# Gallus gallus DNA-directed RNA polymerase subunit (POLR1A) [A0A1D5NY28]

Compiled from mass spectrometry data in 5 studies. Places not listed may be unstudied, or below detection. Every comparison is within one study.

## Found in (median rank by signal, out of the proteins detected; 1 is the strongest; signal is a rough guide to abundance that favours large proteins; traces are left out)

DT40 cells | #900 of 5100 (2 studies, 810 to 980)
bursa of Fabricius (Gallus gallus with Reticuloendotheliosis virus) | #2300 of 5600 (1 study)
chondrogenic micromass culture | #2600 of 5900 (1 study)
midbrain | #2700 of 5800 (1 study)

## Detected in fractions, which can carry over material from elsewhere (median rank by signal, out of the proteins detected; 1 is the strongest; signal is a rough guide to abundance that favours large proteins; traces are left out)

DT40 cells, chromatin | #760 of 4200 (1 study)

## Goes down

day 15 vs day 1 of chondrogenic culture — chondrogenic micromass cultures from chicken embryonic limb bud chondroprogenitor cells — 2.4x (n=3)
day 6 vs day 1 of chondrogenic culture — chondrogenic micromass cultures from chicken embryonic limb bud chondroprogenitor cells — 2.1x (n=3)